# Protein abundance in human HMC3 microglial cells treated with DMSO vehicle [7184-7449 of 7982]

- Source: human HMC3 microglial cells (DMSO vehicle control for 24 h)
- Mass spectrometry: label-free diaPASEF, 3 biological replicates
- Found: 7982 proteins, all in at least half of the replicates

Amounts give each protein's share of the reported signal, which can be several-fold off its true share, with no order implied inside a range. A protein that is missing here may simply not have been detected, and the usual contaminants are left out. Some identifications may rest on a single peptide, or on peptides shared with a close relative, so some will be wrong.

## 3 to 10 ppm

| Gene name | Protein |
| --- | --- |
| ABCB11/ABCB1 | Bile salt export pump |
| ABHD17A | Alpha/beta hydrolase domain-containing protein 17A |
| ACVR1B | Activin receptor type-1B |
| ADIPOR1 | Adiponectin receptor protein 1 |
| ADNP2 | Activity-dependent neuroprotector homeobox protein 2 |
| AGTPBP1 | Cytosolic carboxypeptidase 1 |
| ALKBH2 | DNA oxidative demethylase ALKBH2 |
| ALKBH3 | Alpha-ketoglutarate-dependent dioxygenase alkB homolog 3 |
| AMACR | Alpha-methylacyl-CoA racemase |
| ANGEL1 | Protein angel homolog 1 |
| AP4E1 | AP-4 complex subunit epsilon-1 |
| APOBEC3F | DNA dC->dU-editing enzyme APOBEC-3F |
| ARHGEF16 | Rho guanine nucleotide exchange factor 16 |
| ARL2BP | ADP-ribosylation factor-like protein 2-binding protein |
| ARMC5 | Armadillo repeat-containing protein 5 |
| ARMCX6 | Protein ARMCX6 |
| ARRDC1 | Arrestin domain-containing protein 1 |
| ASXL1 | Polycomb group protein ASXL1 |
| AVL9 | Late secretory pathway protein AVL9 homolog |
| BCL2L11 | Bcl-2-like protein 11 |
| BCL6 | B-cell lymphoma 6 protein |
| BCLAF3 | BCLAF1 and THRAP3 family member 3 |
| BMP1 | Bone morphogenetic protein 1 |
| BMPR1B | Bone morphogenetic protein receptor type-1B |
| BNIP2 | BCL2/adenovirus E1B 19 kDa protein-interacting protein 2 |
| BRF1 | Transcription factor IIIB 90 kDa subunit |
| BSCL2 | Seipin |
| BTD | Biotinidase |
| C1GALT1 | Glycoprotein-N-acetylgalactosamine 3-beta-galactosyltransferase 1 |
| CAPN7 | Calpain-7 |
| CCDC102B | Coiled-coil domain-containing protein 102B |
| CCDC91 | Coiled-coil domain-containing protein 91 |
| CCNDBP1 | Cyclin-D1-binding protein 1 |
| CD70 | CD70 antigen |
| CDC45 | Cell division control protein 45 homolog |
| CDH6 | Cadherin-6 |
| CDKN1C | Cyclin-dependent kinase inhibitor 1C |
| CGAS | Cyclic GMP-AMP synthase |
| CHST7 | Carbohydrate sulfotransferase 7 |
| CISD3 | CDGSH iron-sulfur domain-containing protein 3, mitochondrial |
| CLOCK | Circadian locomoter output cycles protein kaput |
| CLSTN3 | Calsyntenin-3 |
| CNTNAP3 | Contactin-associated protein-like 3 |
| COG3 | Conserved oligomeric Golgi complex subunit 3 |
| COMTD1 | Catechol O-methyltransferase domain-containing protein 1 |
| COQ10A/COQ10B | Coenzyme Q-binding protein COQ10 homolog A, mitochondrial |
| CPEB4 | Cytoplasmic polyadenylation element-binding protein 4 |
| CRCP | DNA-directed RNA polymerase III subunit RPC9 |
| DBF4 | Protein DBF4 homolog A |
| DCAF5 | DDB1- and CUL4-associated factor 5 |
| DDR1 | Epithelial discoidin domain-containing receptor 1 |
| DDX19B | ATP-dependent RNA helicase DDX19B |
| DENND4A | C-myc promoter-binding protein |
| DEPDC1 | DEP domain-containing protein 1A |
| DGKZ | Diacylglycerol kinase zeta |
| DHDDS | Dehydrodolichyl diphosphate synthase complex subunit DHDDS |
| DIPK1A | Divergent protein kinase domain 1A |
| DONSON | Protein downstream neighbor of Son |
| DSEL | Dermatan-sulfate epimerase-like protein |
| DTNA | Dystrobrevin alpha |
| DYM | Dymeclin |
| EFEMP1 | EGF-containing fibulin-like extracellular matrix protein 1 |
| EFNB2 | Ephrin-B2 |
| ELK3 | ETS domain-containing protein Elk-3 |
| EPOP | Elongin BC and Polycomb repressive complex 2-associated protein |
| ERI3 | ERI1 exoribonuclease 3 |
| FAM174A | Membrane protein FAM174A |
| FAM193A | Protein FAM193A |
| FAT4 | Protocadherin Fat 4 |
| FEZ2 | Fasciculation and elongation protein zeta-2 |
| FHIP2B | FHF complex subunit HOOK-interacting protein 2B |
| FIGNL1 | Fidgetin-like protein 1 |
| FOXA1 | Hepatocyte nuclear factor 3-alpha |
| FUNDC1 | FUN14 domain-containing protein 1 |
| GARRE1 | Granule associated Rac and RHOG effector protein 1 |
| GAS2L1 | GAS2-like protein 1 |
| GBP1 | Guanylate-binding protein 1 |
| GDF6 | Growth/differentiation factor 6 |
| GLYCTK | Glycerate kinase |
| GPBP1L1 | Vasculin-like protein 1 |
| GPRC5B | G-protein coupled receptor family C group 5 member B |
| GSTCD | Glutathione S-transferase C-terminal domain-containing protein |
| H6PD | GDH/6PGL endoplasmic bifunctional protein |
| HABP2 | Factor VII-activating protease |
| HCN2 | Potassium/sodium hyperpolarization-activated cyclic nucleotide-gated channel 2 |
| HDAC7 | Histone deacetylase 7 |
| HIC1 | Hypermethylated in cancer 1 protein |
| HLCS | Biotin--protein ligase |
| HOMEZ | Homeobox and leucine zipper protein Homez |
| HROB | Homologous recombination OB-fold protein |
| IFIT5 | Interferon-induced protein with tetratricopeptide repeats 5 |
| IFRD1 | Interferon-related developmental regulator 1 |
| INO80D | INO80 complex subunit D |
| INTS8 | Integrator complex subunit 8 |
| IRF9 | Interferon regulatory factor 9 |
| JAK2 | Tyrosine-protein kinase JAK2 |
| JAZF1 | Juxtaposed with another zinc finger protein 1 |
| JOSD1 | Josephin-1 |
| KCNMA1 | Calcium-activated potassium channel subunit alpha-1 |
| KHNYN | Protein KHNYN |
| KIAA0586 | Protein TALPID3 |
| KIFAP3 | Kinesin-associated protein 3 |
| KLF3 | Krueppel-like factor 3 |
| KTI12 | Protein KTI12 homolog |
| L3HYPDH | Trans-3-hydroxy-L-proline dehydratase |
| LETM2 | LETM1 domain-containing protein LETM2, mitochondrial |
| LGALSL | Galectin-related protein |
| LPO | Lactoperoxidase |
| LRCH1 | Leucine-rich repeat and calponin homology domain-containing protein 1 |
| LRFN4 | Leucine-rich repeat and fibronectin type-III domain-containing protein 4 |
| LYZ | Lysozyme C |
| MAP3K6 | Mitogen-activated protein kinase kinase kinase 6 |
| MAPK8 | Mitogen-activated protein kinase 8 |
| MATN3 | Matrilin-3 |
| MCM8 | DNA helicase MCM8 |
| MEX3A/MEX3B | RNA-binding protein MEX3A |
| MEX3C | RNA-binding E3 ubiquitin-protein ligase MEX3C |
| MFSD9 | Major facilitator superfamily domain-containing protein 9 |
| MICALL2/MICALL1 | MICAL-like protein 2 |
| MICU3 | Calcium uptake protein 3, mitochondrial |
| MINDY3 | Ubiquitin carboxyl-terminal hydrolase MINDY-3 |
| MLLT10 | Protein AF-10 |
| MLX | Max-like protein X |
| MMP24OS | Protein MMP24OS |
| MOB3A | MOB kinase activator 3A |
| MORC4 | MORC family CW-type zinc finger protein 4 |
| MRM2 | rRNA methyltransferase 2, mitochondrial |
| MTERF1 | Transcription termination factor 1, mitochondrial |
| MTRF1L | Peptide chain release factor 1-like, mitochondrial |
| MYO9B | Unconventional myosin-IXb |
| NACA2 | Nascent polypeptide-associated complex subunit alpha-2 |
| NADSYN1 | Glutamine-dependent NAD(+) synthetase |
| NAXD | ATP-dependent (S)-NAD(P)H-hydrate dehydratase |
| NECTIN1 | Nectin-1 |
| NEK1 | Serine/threonine-protein kinase Nek1 |
| NME7 | Nucleoside diphosphate kinase homolog 7 |
| NOVA1 | RNA-binding protein Nova-1 |
| NR1H3 | Oxysterols receptor LXR-alpha |
| NRP1 | Neuropilin-1 |
| NT5DC1 | 5'-nucleotidase domain-containing protein 1 |
| NTAQ1 | Protein N-terminal glutamine amidohydrolase |
| NUDT14 | Uridine diphosphate glucose pyrophosphatase NUDT14 |
| OLFML2A | Olfactomedin-like protein 2A |
| OPTN | Optineurin |
| PABIR1 | PPP2R1A-PPP2R2A-interacting phosphatase regulator 1 |
| PALD1 | Paladin |
| PAPOLG | Poly(A) polymerase gamma |
| PARP12 | Protein mono-ADP-ribosyltransferase PARP12 |
| PCDHGA11 | Protocadherin gamma-A11 |
| PCNX1 | Pecanex-like protein 1 |
| PDCD2 | Programmed cell death protein 2 |
| PDPK1 | 3-phosphoinositide-dependent protein kinase 1 |
| PHAF1 | Phagosome assembly factor 1 |
| PIGA | Phosphatidylinositol N-acetylglucosaminyltransferase subunit A |
| PLD1 | Phospholipase D1 |
| PLEKHA3 | Pleckstrin homology domain-containing family A member 3 |
| PLEKHB2 | Pleckstrin homology domain-containing family B member 2 |
| PLEKHG2 | Pleckstrin homology domain-containing family G member 2 |
| PLEKHH3 | Pleckstrin homology domain-containing family H member 3 |
| POLG2 | DNA polymerase subunit gamma-2 |
| POLR3B | DNA-directed RNA polymerase III subunit RPC2 |
| PPCDC | Phosphopantothenoylcysteine decarboxylase |
| PPP1R37 | Protein phosphatase 1 regulatory subunit 37 |
| PRKAR2B | cAMP-dependent protein kinase type II-beta regulatory subunit |
| PRKCD | Protein kinase C delta type |
| PRR36 | Proline-rich protein 36 |
| PRTFDC1 | Phosphoribosyltransferase domain-containing protein 1 |
| PSG9/PSG4 | Pregnancy-specific beta-1-glycoprotein 9 |
| PXMP2 | Peroxisomal membrane protein 2 |
| RABGGTB | Geranylgeranyl transferase type-2 subunit beta |
| RAD9A | Cell cycle checkpoint control protein RAD9A |
| RANBP10 | Ran-binding protein 10 |
| RARA | Retinoic acid receptor alpha |
| RBIS | Ribosomal biogenesis factor |
| RELT | Tumor necrosis factor receptor superfamily member 19L |
| REXO1 | RNA exonuclease 1 homolog |
| RFNG | Beta-1,3-N-acetylglucosaminyltransferase radical fringe |
| RGS12 | Regulator of G-protein signaling 12 |
| RGS20 | Regulator of G-protein signaling 20 |
| RHBDF1 | Inactive rhomboid protein 1 |
| RIGI | Antiviral innate immune response receptor RIG-I |
| RIOK1 | Serine/threonine-protein kinase RIO1 |
| RIOK3 | Serine/threonine-protein kinase RIO3 |
| RMC1 | Regulator of MON1-CCZ1 complex |
| RNASEH2B | Ribonuclease H2 subunit B |
| RNF145 | RING finger protein 145 |
| RPS6KB2 | Ribosomal protein S6 kinase beta-2 |
| RPS6KC1 | Ribosomal protein S6 kinase delta-1 |
| RUSC2 | AP-4 complex accessory subunit RUSC2 |
| SDHC | Succinate dehydrogenase cytochrome b560 subunit, mitochondrial |
| SDHD | Succinate dehydrogenase [ubiquinone] cytochrome b small subunit, mitochondrial |
| SERPINB1/SERPINB8 | Leukocyte elastase inhibitor |
| SHKBP1 | SH3KBP1-binding protein 1 |
| SINHCAF | SIN3-HDAC complex-associated factor |
| SKA1 | SKA complex subunit 1 |
| SKI | Ski oncogene |
| SLC25A30 | Kidney mitochondrial carrier protein 1 |
| SLC25A51 | Mitochondrial nicotinamide adenine dinucleotide transporter SLC25A51 |
| SLC30A5 | Proton-coupled zinc antiporter SLC30A5 |
| SLC35F5 | Solute carrier family 35 member F5 |
| SLC43A2 | Large neutral amino acids transporter small subunit 4 |
| SLC49A4 | Solute carrier family 49 member 4 |
| SLC6A8 | Sodium- and chloride-dependent creatine transporter 1 |
| SMIM15 | Small integral membrane protein 15 |
| SMIM19 | Small integral membrane protein 19 |
| SNAPC1 | snRNA-activating protein complex subunit 1 |
| SNN | Stannin |
| SNX21 | Sorting nexin-21 |
| SORBS2 | Sorbin and SH3 domain-containing protein 2 |
| SOWAHC | Ankyrin repeat domain-containing protein SOWAHC |
| SOX12 | Transcription factor SOX-12 |
| SPHK2 | Sphingosine kinase 2 |
| SPIN2A/SPIN2B | Spindlin-2A |
| SRXN1 | Sulfiredoxin-1 |
| ST6GALNAC4 | Alpha-N-acetyl-neuraminyl-2,3-beta-galactosyl-1,3-N-acetyl-galactosaminide alpha-2,6-sialyltransferase |
| STIL | SCL-interrupting locus protein |
| STOML1 | Stomatin-like protein 1 |
| STXBP5 | Syntaxin-binding protein 5 |
| SVBP | Small vasohibin-binding protein |
| TAB3 | TGF-beta-activated kinase 1 and MAP3K7-binding protein 3 |
| TAF1B | TATA box-binding protein-associated factor RNA polymerase I subunit B |
| TBP/TBPL2 | TATA-box-binding protein |
| TBRG1 | Transforming growth factor beta regulator 1 |
| TBX3 | T-box transcription factor TBX3 |
| TCEAL1 | Transcription elongation factor A protein-like 1 |
| TCF7L1 | Transcription factor 7-like 1 |
| TENT2 | Poly(A) RNA polymerase GLD2 |
| TFPI | Tissue factor pathway inhibitor |
| TIGD2 | Tigger transposable element-derived protein 2 |
| TLCD3A | TLC domain-containing protein 3A |
| TLCD4 | TLC domain-containing protein 4 |
| TMCO3 | Transmembrane and coiled-coil domain-containing protein 3 |
| TMEM138 | Transmembrane protein 138 |
| TMEM147 | BOS complex subunit TMEM147 |
| TMEM185A/TMEM185B | Transmembrane protein 185A |
| TMEM260 | Protein O-mannosyl-transferase TMEM260 |
| TPGS1 | Tubulin polyglutamylase complex subunit 1 |
| TRAF3 | TNF receptor-associated factor 3 |
| TRAPPC11 | Trafficking protein particle complex subunit 11 |
| TRAPPC14 | Trafficking protein particle complex subunit 14 |
| TRAPPC4 | Trafficking protein particle complex subunit 4 |
| TRAPPC5 | Trafficking protein particle complex subunit 5 |
| TRMT2B | tRNA (uracil-5-)-methyltransferase homolog B |
| UBALD1 | UBA-like domain-containing protein 1 |
| UBE2L6 | Ubiquitin/ISG15-conjugating enzyme E2 L6 |
| UNC119 | Protein unc-119 homolog A |
| UNC93B1 | Protein unc-93 homolog B1 |
| URGCP | Up-regulator of cell proliferation |
| USP46 | Ubiquitin carboxyl-terminal hydrolase 46 |
| XRCC2 | DNA repair protein XRCC2 |
| ZBTB3 | Zinc finger and BTB domain-containing protein 3 |
| ZC3H10 | Zinc finger CCCH domain-containing protein 10 |
| ZCCHC3 | Zinc finger CCHC domain-containing protein 3 |
| ZCCHC7 | Zinc finger CCHC domain-containing protein 7 |
| ZDHHC12 | Palmitoyltransferase ZDHHC12 |
| ZFP2 | Zinc finger protein ZFP2 |
| ZFP3 | Zinc finger protein 3 homolog |
| ZFP64 | Zinc finger protein 64 |
| ZHX2 | Zinc fingers and homeoboxes protein 2 |
| ZMAT5 | Zinc finger matrin-type protein 5 |
| ZNF367 | Zinc finger protein 367 |
| ZNF574 | Zinc finger protein 574 |
| ZNF668 | Zinc finger protein 668 |
| ZNHIT1 | Zinc finger HIT domain-containing protein 1 |
| ZSCAN29 | Zinc finger and SCAN domain-containing protein 29 |
| ZSWIM9 | Uncharacterized protein ZSWIM9 |